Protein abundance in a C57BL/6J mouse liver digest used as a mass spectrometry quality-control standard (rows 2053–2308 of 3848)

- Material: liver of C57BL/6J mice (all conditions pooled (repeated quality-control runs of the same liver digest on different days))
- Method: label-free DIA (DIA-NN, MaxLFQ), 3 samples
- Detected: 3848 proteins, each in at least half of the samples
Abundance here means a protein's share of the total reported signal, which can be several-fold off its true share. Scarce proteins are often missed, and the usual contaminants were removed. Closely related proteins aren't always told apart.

rank	gene name	description	share (ppm)	detected in
2053	Mta2	Metastasis-associated protein MTA2	31	3/3
2054	Ptges2	Prostaglandin E synthase 2	31	3/3
2055	Prrc2c	Protein PRRC2C	31	3/3
2056	Plxnb2	Plexin-B2	31	3/3
2057	Fam210a	Protein FAM210A	31	3/3
2058	Ecsit	Evolutionarily conserved signaling intermediate in Toll pathway, mitochondrial	31	3/3
2059	Ssbp1	Single-stranded DNA-binding protein, mitochondrial	30	3/3
2060	Lamc1	Laminin subunit gamma-1	30	3/3
2061	Mindy1	Ubiquitin carboxyl-terminal hydrolase MINDY-1	30	3/3
2062	Nedd4	E3 ubiquitin-protein ligase NEDD4	30	3/3
2063	Fbxo3	F-box only protein 3	30	3/3
2064	Myo1d	Unconventional myosin-Id	30	3/3
2065	Col18a1	Collagen alpha-1(XVIII) chain	30	3/3
2066	Coq4	Ubiquinone biosynthesis protein COQ4 homolog, mitochondrial	30	3/3
2067	Mrps34	Small ribosomal subunit protein mS34	30	3/3
2068	Gapvd1	GTPase-activating protein and VPS9 domain-containing protein 1	30	3/3
2069	Dek	Protein DEK	30	3/3
2070	Lamtor5	Ragulator complex protein LAMTOR5	30	3/3
2071	Eps8l2	Epidermal growth factor receptor kinase substrate 8-like protein 2	30	3/3
2072	Tubg1	Tubulin gamma-1 chain	30	3/3
2073	Tsfm	Elongation factor Ts, mitochondrial	30	3/3
2074	Yars2	Tyrosine--tRNA ligase, mitochondrial	30	3/3
2075	Sumo1	Small ubiquitin-related modifier 1	30	3/3
2076	Cyp39a1	24-hydroxycholesterol 7-alpha-hydroxylase	30	3/3
2077	Fbxo22	F-box only protein 22	30	3/3
2078	Surf1	Surfeit locus protein 1	30	3/3
2079	Ubxn1	UBX domain-containing protein 1	30	3/3
2080	Mrps21	Small ribosomal subunit protein bS21m	30	3/3
2081	Pex1	Peroxisomal ATPase PEX1	30	3/3
2082	Banf1	Barrier-to-autointegration factor	30	3/3
2083	Xrcc5	X-ray repair cross-complementing protein 5	30	3/3
2084	Irf3	Interferon regulatory factor 3	30	3/3
2085	Prkaca	cAMP-dependent protein kinase catalytic subunit alpha	30	3/3
2086	Nek7	Serine/threonine-protein kinase Nek7	30	3/3
2087	Atp2b1	Plasma membrane calcium-transporting ATPase 1	30	3/3
2088	Uap1	UDP-N-acetylhexosamine pyrophosphorylase	30	3/3
2089	Wbp2	WW domain-binding protein 2	30	3/3
2090	Slmap	Sarcolemmal membrane-associated protein	29	3/3
2091	Cyfip1	Cytoplasmic FMR1-interacting protein 1	29	3/3
2092	Ptprd	Receptor-type tyrosine-protein phosphatase delta	29	3/3
2093	Map2k4	Dual specificity mitogen-activated protein kinase kinase 4	29	3/3
2094	Eea1	Early endosome antigen 1	29	3/3
2095	Gba1	Lysosomal acid glucosylceramidase	29	3/3
2096	Ctsf	Cathepsin F	29	3/3
2097	Amfr	E3 ubiquitin-protein ligase AMFR	29	3/3
2098	Ca8	Carbonic anhydrase-related protein	29	3/3
2099	Tmx3	Protein disulfide-isomerase TMX3	29	3/3
2100	Cda	Cytidine deaminase	29	3/3
2101	Sorbs2	Sorbin and SH3 domain-containing protein 2	29	3/3
2102	Ppt2	Lysosomal thioesterase PPT2	29	3/3
2103	Hcfc1	Host cell factor 1	29	3/3
2104	Raly	RNA-binding protein Raly	29	3/3
2105	Nudt16	U8 snoRNA-decapping enzyme	29	3/3
2106	Ptcd3	Small ribosomal subunit protein mS39	29	3/3
2107	Tmco1	Calcium load-activated calcium channel	29	3/3
2108	Fam98a	Protein FAM98A	29	3/3
2109	Naa15	N-alpha-acetyltransferase 15, NatA auxiliary subunit	29	3/3
2110	Derl2	Derlin-2	29	3/3
2111	Hint3	Adenosine 5'-monophosphoramidase HINT3	29	3/3
2112	Map4	Microtubule-associated protein 4	29	3/3
2113	Atp6v1h	V-type proton ATPase subunit H	29	3/3
2114	Casp3	Caspase-3	29	3/3
2115	Dap	Death-associated protein 1	29	3/3
2116	Uqcc3	Ubiquinol-cytochrome-c reductase complex assembly factor 3	29	3/3
2117	Nfix	Nuclear factor 1 X-type	29	3/3
2118	Ampd2	AMP deaminase 2	29	3/3
2119	Ndufaf3	NADH dehydrogenase [ubiquinone] 1 alpha subcomplex assembly factor 3	29	3/3
2120	Drg1	Developmentally-regulated GTP-binding protein 1	29	3/3
2121	Kif1c	Kinesin-like protein KIF1C	29	3/3
2122	Sh3bgrl3	SH3 domain-binding glutamic acid-rich-like protein 3	29	3/3
2123	Dcps	m7GpppX diphosphatase	29	3/3
2124	Rab5c	Ras-related protein Rab-5C	29	3/3
2125	Chd4	Chromodomain-helicase-DNA-binding protein 4	29	3/3
2126	Sar1a	Small COPII coat GTPase SAR1A	29	3/3
2127	Nln	Neurolysin, mitochondrial	29	3/3
2128	Ufsp2	Ufm1-specific protease 2	29	3/3
2129	Steap3	Metalloreductase STEAP3	28	3/3
2130	Atp6v1d	V-type proton ATPase subunit D	28	3/3
2131	Ykt6	Synaptobrevin homolog YKT6	28	3/3
2132	Taok3	Serine/threonine-protein kinase TAO3	28	3/3
2133	Cab39l	Calcium-binding protein 39-like	28	3/3
2134	Smpd2	Sphingomyelin phosphodiesterase 2	28	3/3
2135	Coq5	2-methoxy-6-polyprenyl-1,4-benzoquinol methylase, mitochondrial	28	3/3
2136	Bdh2	Dehydrogenase/reductase SDR family member 6	28	3/3
2137	Itsn1	Intersectin-1	28	3/3
2138	Ptpn6	Tyrosine-protein phosphatase non-receptor type 6	28	3/3
2139	Timm17b	Mitochondrial import inner membrane translocase subunit Tim17-B	28	3/3
2140	Safb2	Scaffold attachment factor B2	28	3/3
2141	Sephs1	Selenide, water dikinase 1	28	3/3
2142	Apoa4	Apolipoprotein A-IV	28	3/3
2143	Septin11	Septin-11	28	3/3
2144	Hmgn5	High mobility group nucleosome-binding domain-containing protein 5	28	3/3
2145	Fmo4	Dimethylaniline monooxygenase [N-oxide-forming] 4	28	3/3
2146	Babam1	BRISC and BRCA1-A complex member 1	28	3/3
2147	Timm9	Mitochondrial import inner membrane translocase subunit Tim9	28	3/3
2148	Mrps17	Small ribosomal subunit protein uS17m	28	3/3
2149	Eif2b5	Translation initiation factor eIF2B subunit epsilon	28	3/3
2150	Retreg3	Reticulophagy regulator 3	28	3/3
2151	Yes1	Tyrosine-protein kinase Yes	28	3/3
2152	Nudt8	Mitochondrial coenzyme A diphosphatase NUDT8	27	3/3
2153	Man1a1	Mannosyl-oligosaccharide 1,2-alpha-mannosidase IA	27	3/3
2154	Ppp2r2a	Serine/threonine-protein phosphatase 2A 55 kDa regulatory subunit B alpha isoform	27	3/3
2155	Nisch	Nischarin	27	2/3
2156	Gmppa	Mannose-1-phosphate guanylyltransferase regulatory subunit alpha	27	3/3
2157	Stim1	Stromal interaction molecule 1	27	3/3
2158	Upp2	Uridine phosphorylase 2	27	3/3
2159	Cobll1	Cordon-bleu protein-like 1	27	3/3
2160	Bcs1l	Mitochondrial chaperone BCS1	27	3/3
2161	Dnajb6	DnaJ homolog subfamily B member 6	27	3/3
2162	Sirt5	NAD-dependent protein deacylase sirtuin-5, mitochondrial	27	3/3
2163	Adpgk	ADP-dependent glucokinase	27	3/3
2164	Pdcd4	Programmed cell death protein 4	27	3/3
2165	Eloc	Elongin-C	27	3/3
2166	Fdx2	Ferredoxin-2, mitochondrial	27	3/3
2167	Nudcd1	NudC domain-containing protein 1	27	3/3
2168	Scamp3	Secretory carrier-associated membrane protein 3	27	3/3
2169	Tpr	Nucleoprotein TPR	27	3/3
2170	Clpb	Mitochondrial disaggregase	27	3/3
2171	Mcu	Calcium uniporter protein, mitochondrial	27	3/3
2172	Atl2	Atlastin-2	27	3/3
2173	Fxr2	RNA-binding protein FXR2	27	3/3
2174	Snx6	Sorting nexin-6	27	3/3
2175	Mapk9	Mitogen-activated protein kinase 9	27	3/3
2176	Parva	Alpha-parvin	27	3/3
2177	Phkb	Phosphorylase b kinase regulatory subunit beta	27	3/3
2178	Dhodh	Dihydroorotate dehydrogenase (quinone), mitochondrial	27	3/3
2179	Abcf3	ATP-binding cassette sub-family F member 3	27	3/3
2180	Clu	Clusterin	27	3/3
2181	Hax1	HCLS1-associated protein X-1	26	3/3
2182	Ada	Adenosine deaminase	26	3/3
2183	Usp15	Ubiquitin carboxyl-terminal hydrolase 15	26	3/3
2184	Hpcal1	Hippocalcin-like protein 1	26	3/3
2185	Mrpl49	Large ribosomal subunit protein mL49	26	3/3
2186	Dynll1	Dynein light chain 1, cytoplasmic	26	3/3
2187	Csk	Tyrosine-protein kinase CSK	26	3/3
2188	Abhd3	Phospholipase ABHD3	26	3/3
2189	Ormdl2	ORM1-like protein 2	26	3/3
2190	Ppih	Peptidyl-prolyl cis-trans isomerase H	26	3/3
2191	Psme3	Proteasome activator complex subunit 3	26	3/3
2192	Cldn3	Claudin-3	26	3/3
2193	Sh3bgrl2	SH3 domain-binding glutamic acid-rich-like protein 2	26	3/3
2194	Dap3	Small ribosomal subunit protein mS29	26	3/3
2195	G6pdx	Glucose-6-phosphate 1-dehydrogenase X	26	3/3
2196	C8g	Complement component C8 gamma chain	26	3/3
2197	Mpdu1	Mannose-P-dolichol utilization defect 1 protein	26	3/3
2198	Abca8b	ABC-type organic anion transporter ABCA8B	26	3/3
2199	Ap3m1	AP-3 complex subunit mu-1	26	3/3
2200	Cideb	Lipid transferase CIDEB	26	3/3
2201	Gna13	Guanine nucleotide-binding protein subunit alpha-13	26	3/3
2202	Them4	Acyl-coenzyme A thioesterase THEM4	26	3/3
2203	Esyt1	Extended synaptotagmin-1	26	3/3
2204	Mrps35	Small ribosomal subunit protein mS35	26	3/3
2205	Mrps27	Small ribosomal subunit protein mS27	26	3/3
2206	Cnn3	Calponin-3	26	3/3
2207	Cdc5l	Cell division cycle 5-like protein	26	3/3
2208	Fn3krp	Ketosamine-3-kinase	26	3/3
2209	Nfib	Nuclear factor 1 B-type	26	3/3
2210	Pld3	5'-3' exonuclease PLD3	26	2/3
2211	Tnks1bp1	182 kDa tankyrase-1-binding protein	26	3/3
2212	Nhlrc2	NHL repeat-containing protein 2	26	3/3
2213	Pym1	Partner of Y14 and mago	26	3/3
2214	Slc25a25	Mitochondrial adenyl nucleotide antiporter SLC25A25	26	3/3
2215	Pepd	Xaa-Pro dipeptidase	26	3/3
2216	Rbpms2	RNA-binding protein with multiple splicing 2	26	3/3
2217	Sirt3	NAD-dependent protein deacetylase sirtuin-3	26	3/3
2218	Csnk1a1	Casein kinase I isoform alpha	26	3/3
2219	Napg	Gamma-soluble NSF attachment protein	26	3/3
2220	Mthfs	5-formyltetrahydrofolate cyclo-ligase	26	3/3
2221	Pef1	Peflin	26	3/3
2222	Ppme1	Protein phosphatase methylesterase 1	26	3/3
2223	Aox1	Aldehyde oxidase 1	26	3/3
2224	Mylk	Myosin light chain kinase, smooth muscle	26	3/3
2225	Srsf5	Serine/arginine-rich splicing factor 5	26	3/3
2226	Krt19	Keratin, type I cytoskeletal 19	26	3/3
2227	Dpp7	Dipeptidyl peptidase 2	26	3/3
2228	Ecpas	Proteasome adapter and scaffold protein ECM29	26	3/3
2229	Vamp8	Vesicle-associated membrane protein 8	26	3/3
2230	Snta1	Alpha-1-syntrophin	25	3/3
2231	Rufy3	Protein RUFY3	25	3/3
2232	Stx4	Syntaxin-4	25	3/3
2233	Psmb9	Proteasome subunit beta type-9	25	3/3
2234	Prorsd1	Prolyl-tRNA synthetase associated domain-containing protein 1	25	3/3
2235	Vta1	Vacuolar protein sorting-associated protein VTA1 homolog	25	3/3
2236	Cdh1	Cadherin-1	25	3/3
2237	Edf1	Endothelial differentiation-related factor 1	25	3/3
2238	Purb	Transcriptional regulator protein Pur-beta	25	3/3
2239	Tcerg1	Transcription elongation regulator 1	25	3/3
2240	Parp1	Poly [ADP-ribose] polymerase 1	25	3/3
2241	Snap29	Synaptosomal-associated protein 29	25	3/3
2242	Mospd2	Motile sperm domain-containing protein 2	25	3/3
2243	Arhgef12	Rho guanine nucleotide exchange factor 12	25	3/3
2244	Pfas	Phosphoribosylformylglycinamidine synthase	25	3/3
2245	Ppfibp2	Liprin-beta-2	25	3/3
2246	Efr3a	Protein EFR3 homolog A	25	3/3
2247	Stx7	Syntaxin-7	25	3/3
2248	Dtd2	D-aminoacyl-tRNA deacylase 2	25	3/3
2249	Snx7	Sorting nexin-7	25	3/3
2250	Pex19	Peroxisomal biogenesis factor 19	25	3/3
2251	Cmah	Cytidine monophosphate-N-acetylneuraminic acid hydroxylase	25	3/3
2252	Mipep	Mitochondrial intermediate peptidase	25	3/3
2253	Pex6	Peroxisomal ATPase PEX6	25	3/3
2254	Pla2g12b	Group XIIB secretory phospholipase A2-like protein	25	3/3
2255	Map2k2	Dual specificity mitogen-activated protein kinase kinase 2	25	3/3
2256	Edc4	Enhancer of mRNA-decapping protein 4	25	3/3
2257	Mrpl18	Large ribosomal subunit protein uL18m	25	3/3
2258	Pfkm	ATP-dependent 6-phosphofructokinase, muscle type	25	3/3
2259	Ncstn	Nicastrin	25	3/3
2260	Add3	Gamma-adducin	25	3/3
2261	Uba2	SUMO-activating enzyme subunit 2	25	3/3
2262	Serping1	Plasma protease C1 inhibitor	25	3/3
2263	Fcgr2	Low affinity immunoglobulin gamma Fc region receptor II	25	3/3
2264	Hnf4a	Hepatocyte nuclear factor 4-alpha	25	3/3
2265	Chil3	Chitinase-like protein 3	25	3/3
2266	Kgd4	Alpha-ketoglutarate dehydrogenase component 4	25	3/3
2267	Zbtb8os	Protein archease	25	3/3
2268	Vps13c	Intermembrane lipid transfer protein VPS13C	25	3/3
2269	Irak4	Interleukin-1 receptor-associated kinase 4	25	3/3
2270	Vnn1	Pantetheinase	25	3/3
2271	Selenot	Thioredoxin reductase-like selenoprotein T	25	3/3
2272	Hnrnpdl	Heterogeneous nuclear ribonucleoprotein D-like	25	3/3
2273	Mmaa	Methylmalonic aciduria type A homolog, mitochondrial	25	3/3
2274	Rab32	Ras-related protein Rab-32	25	3/3
2275	Pex11a	Peroxisomal membrane protein 11A	25	3/3
2276	Arhgap1	Rho GTPase-activating protein 1	24	3/3
2277	Plbd2	Putative phospholipase B-like 2	24	3/3
2278	Gpld1	Phosphatidylinositol-glycan-specific phospholipase D	24	3/3
2279	Rigi	Antiviral innate immune response receptor RIG-I	24	3/3
2280	Dsg2	Desmoglein-2	24	3/3
2281	Snap23	Synaptosomal-associated protein 23	24	3/3
2282	Mrpl23	Large ribosomal subunit protein uL23m	24	3/3
2283	Rdh10	Retinol dehydrogenase 10	24	3/3
2284	Trim14	Tripartite motif-containing protein 14	24	3/3
2285	Mpi	Mannose-6-phosphate isomerase	24	3/3
2286	Nup62	Nuclear pore glycoprotein p62	24	3/3
2287	Aldoc	Fructose-bisphosphate aldolase C	24	3/3
2288	Mrpl2	Large ribosomal subunit protein uL2m	24	3/3
2289	Pqbp1	Polyglutamine-binding protein 1	24	3/3
2290	Cops5	COP9 signalosome complex subunit 5	24	3/3
2291	Pelo	Protein pelota homolog	24	3/3
2292	Tapbpl	Tapasin-related protein	24	3/3
2293	Itih4	Inter alpha-trypsin inhibitor, heavy chain 4	24	3/3
2294	Als2	Alsin	24	3/3
2295	Psmf1	Proteasome inhibitor PI31 subunit	24	3/3
2296	Mrps14	Small ribosomal subunit protein uS14m	24	3/3
2297	Abi1	Abl interactor 1	24	3/3
2298	Aimp2	Aminoacyl tRNA synthase complex-interacting multifunctional protein 2	24	3/3
2299	Bst2	Bone marrow stromal antigen 2	24	3/3
2300	Dtd1	D-aminoacyl-tRNA deacylase 1	24	3/3
2301	Cbx3	Chromobox protein homolog 3	24	3/3
2302	Taok1	Serine/threonine-protein kinase TAO1	24	3/3
2303	Abcg2	Broad substrate specificity ATP-binding cassette transporter ABCG2	24	3/3
2304	Tax1bp3	Tax1-binding protein 3	24	3/3
2305	Mrps30	Large ribosomal subunit protein mL65	24	3/3
2306	Snf8	Vacuolar-sorting protein SNF8	24	3/3
2307	Csnk2a2	Casein kinase II subunit alpha'	24	3/3
2308	Rab10	Ras-related protein Rab-10	24	3/3